**POC1 centriolar protein homolog A (POC1A), Homo sapiens**

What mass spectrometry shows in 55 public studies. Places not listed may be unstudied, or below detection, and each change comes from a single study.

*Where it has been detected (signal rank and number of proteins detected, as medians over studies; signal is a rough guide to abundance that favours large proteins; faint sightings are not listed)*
- sperm: rank 2300 of 6800 (2 studies, 1800 to 2900)
- MDA-MB-231-LM2 cells: rank 2200 of 5600 (1 study)
- T-ALL cells: rank 3800 of 7500 (1 study)
- PANC-1 cells: rank 4100 of 8600 (1 study)
- HT-29 cells: rank 4000 of 7500 (1 study)
- T47D cells: rank 3700 of 5600 (1 study)
- HEK293T cells: rank 4900 of 8800 (2 studies, 3500 to 6200)
- Jurkat cells: rank 4600 of 7700 (3 studies, 3900 to 5800)
- OVCAR-8 cells: rank 4200 of 6600 (1 study)
- MDA-MB-231 cells: rank 4500 of 7300 (3 studies, 2600 to 6000)
- THP-1 cells: rank 4700 of 7100 (1 study)
- MDA-MB-468 cells: rank 5100 of 8200 (2 studies, 3700 to 6500)
- 1321N1 cells: rank 6100 of 11000 (1 study)
- embryoid bodies: rank 5800 of 9500 (1 study)
- induced pluripotent stem cells: rank 5600 of 8700 (2 studies, 5200 to 5900)
- HAP1 cells: rank 5500 of 8500 (2 studies, 4600 to 6400)
- BT-20 cells: rank 5400 of 8100 (1 study)
- HepG2 cells: rank 5500 of 8200 (1 study)
- IMR-90 cells: rank 5400 of 8100 (1 study)
- U2OS cells: rank 5700 of 8700 (1 study)
- SW480 cells: rank 5800 of 8800 (2 studies, 5500 to 6000)
- HCT116 cells: rank 6600 of 11000 (1 study)

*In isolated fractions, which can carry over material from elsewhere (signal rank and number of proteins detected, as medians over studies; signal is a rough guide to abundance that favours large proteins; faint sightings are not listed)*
- KE-37 cells, centrosomes: rank 310 of 3000 (1 study)

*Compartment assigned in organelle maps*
- nucleus (UniProt gives cytoplasm and cytoskeleton): U2OS cells, HEK293 cells

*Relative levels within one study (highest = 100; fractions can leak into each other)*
- CAL-51 cells 100, BT-20 cells 84, HCC38 cells 80, HCC1143 cells 80, down to HCC1419 cells 56
- HCC2157 cells 100, MDA-MB-231 cells 95, BT-549 cells 90, MDA-MB-453 cells 73, down to SUM185PE cells 37
- A3 cells 100, MOLT-17 cells 84, Jurkat cells 76, CCRF-CEM cells 73, down to NALL-1 cells 31

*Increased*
- human Calu-3 lung adenocarcinoma cells; alpha variant SARS-CoV-2 (7 days) vs not infected: 1.3× (n=3)
- human HEK293T cells; chronic heat stress 39 °C for 1 day vs 37 °C, wild type: 1.9× (n=3)
- human HFFF-TERT fibroblasts; MG132 (from 2 h after infection) vs no MG132, in vaccinia virus infection at 12 h: 1.4× (n=3)
- human hTERT-RPE-1 cells synchronised with palbociclib; 10 h (G2) vs 0 h after release from palbociclib arrest: 1.5× (n=2)
- human hTERT-RPE-1 cells synchronised with palbociclib; 15 h (M/early G1) vs 0 h after release from palbociclib arrest: 1.7× (n=2)
- early-stage non-small cell lung cancer tumours; large cell neuroendocrine carcinoma vs adenocarcinoma: 1.3× (n=10)
- human MiaPaCa-2 pancreatic cancer cells; WEHI-092 (10 µM, 24 h) vs DMSO: 2.7× (n=5)

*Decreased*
- human 1BR3-hTERT immortalized fibroblasts; 6 Gy irradiation (48 h) vs untreated, in PBRM1 knockout cells: 1.9× (n=2)
- human HCC827 lung adenocarcinoma cells; gefitinib-resistant HCC827/GR vs parental HCC827: quantified only in HCC827 parental (n=3)
- human HCT116 cells with auxin-inducible degron-tagged UPF1; auxin-induced UPF1 depletion (24 h) vs DMSO: 1.5× (n=4)
- human HT29 colorectal cancer cells; PHD2 and GSTP1 double knockout vs control: 2.1× (n=3)
- NP-40-insoluble fraction of human IMR90 lung fibroblasts; replicative senescent vs proliferative: 4.8× (n=4)
- NP-40-insoluble fraction of human IMR90 lung fibroblasts; replicative senescent vs proliferative, both ATP-supplemented: 2× (n=4)
- proliferative early-passage human IMR90 lung fibroblasts; Inflachromene (5 days) vs untreated: quantified only in untreated (n=3)
- proliferative early-passage human IMR90 lung fibroblasts; DMAG-17 (3 days) vs untreated: 1.9× (n=3)
- proliferative early-passage human IMR90 lung fibroblasts; serum starvation (0.01% FBS, 1 day) vs complete medium: quantified only in untreated (n=3)
- human IMR90 lung fibroblasts; replicative senescence vs proliferative cells: 2× (n=4)
- induced hepatocytes differentiated from human iPSCs in culture vs human induced pluripotent stem cells; induced hepatocytes vs iPSCs, both control: quantified only in iPSC control (n=5)
- H9 human embryonic stem cells differentiating into induced neurons by NGN2 induction; day 4 vs day 0 of neuronal differentiation: 1.8× (n=2)
- H9 human embryonic stem cells differentiating into induced neurons by NGN2 induction; day 6 vs day 0 of neuronal differentiation: 1.7× (n=2)
- H9 human embryonic stem cells differentiating into induced neurons by NGN2 induction; day 8 vs day 0 of neuronal differentiation: 2.3× (n=2)
- H9 human embryonic stem cells differentiating into induced neurons by NGN2 induction; day 10 vs day 0 of neuronal differentiation: 2.5× (n=2)
- H9 human embryonic stem cells differentiating into induced neurons by NGN2 induction; day 12 vs day 0 of neuronal differentiation: 2.6× (n=2)
- human induced pluripotent stem cells differentiated into keratinocytes in culture; day 17 of differentiation vs day 0: 2.2× (n=5)
- lysosomes isolated by Lyso-IP from human K562 CRISPRi cells (total lysosomal extract); ATP6V1E1 knockdown vs non-targeting control: 4.2× (n=3)
- human LNCaP cells; compound T (48 h) vs DMSO: 1.9× (n=3)
- human MDA-MB-231 breast cancer cells; CD44 siRNA knockdown vs control: 1.4× (n=3)
- human MDA-MB-231 breast cancer cells; palbociclib (7 days) vs DMSO, in serum-containing medium: 2.1× (n=2)
- human MDA-MB-231 breast cancer cells; palbociclib (7 days) vs DMSO, serum-free medium for the last 24 h: 1.7× (n=3)
- human MDA-MB-231 breast cancer cells; WEHI-092 (6 h) vs DMSO: 1.6× (n=5)
- human MM.1S multiple myeloma cells; palbociclib (24 h) vs DMSO: 1.6× (n=2)
- human MM.1S multiple myeloma cells; YKL-06-102 (24 h) vs DMSO: 1.5× (n=2)
- human MM.1S multiple myeloma cells; E14 (1 µM, 18 h) vs DMSO: 2.8× (n=4)
- human NCI-H1944 lung adenocarcinoma cells; IFN-γ (48 h) vs no IFN-γ, both with PTP4A1 siRNA: 1.5× (n=3)
- human PANC-1 pancreatic cancer cells; RMC-7977 (24 h) vs DMSO: 1.5× (n=3)
- human PANC-1 pancreatic cancer cells; RMC-7977 (168 h) vs DMSO: 2.2× (n=3)
- human PaTu-8902 pancreatic cancer cells; 500 nM brequinar (7 days) vs DMSO: 1.3× (n=3)
- human PaTu-8902 pancreatic cancer cells; 5 uM brequinar (7 days) vs DMSO: 1.6× (n=3)
- human PaTu-8988T pancreatic cancer cells; 5 uM brequinar (24 h) vs DMSO: 2.3× (n=3)
- human PC3 cells; compound T (48 h) vs DMSO: 2.2× (n=3)
- human SH-SY5Y neuroblastoma cells; differentiation for 10 days vs undifferentiated, wild type: quantified only in WT undifferentiated (n=3)
- human SKOV3-IP1 ovarian cancer cells; 500 nM decitabine vs untreated: 3.8× (n=3)
- human SW620 colorectal adenocarcinoma cells vs human SW480 colorectal adenocarcinoma cells; SW620 vs SW480 cells: 1.3× (n=3)

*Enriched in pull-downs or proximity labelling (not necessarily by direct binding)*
- streptavidin pull-downs of biotinylated proteins from human HEK293T cells; N-terminal BirA-PAX3-FOXO1 proximity labelling vs BirA alone: quantified only in N-BirA PAX3-FOXO1 (n=4)
- anti-HA immunoprecipitates from thymidine-synchronized S-phase human MV4-11 cells; HA-AURORA A pull-down vs empty vector control, both with RNase treatment: quantified only in AURKA bait +RNase (n=2)

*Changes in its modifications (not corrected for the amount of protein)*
- K390 acetylation (Q8NBT0): human HAP1 cells; HDAC3 knockout with catalytically inactive HDAC3 vs wild type: 1.3× lower (n=3)